Title: TG 17:2_18:2_18:2

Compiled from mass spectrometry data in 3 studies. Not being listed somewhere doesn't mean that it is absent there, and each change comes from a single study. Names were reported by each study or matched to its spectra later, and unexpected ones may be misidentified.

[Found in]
stool (Homo sapiens) [1 study]
blood plasma (Homo sapiens) [1 study]
blood plasma (Mus musculus) [1 study]

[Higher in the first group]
liver of pregnant mice at gestational day 17 | LPS (24 h) vs vehicle | 1.5x (n=7)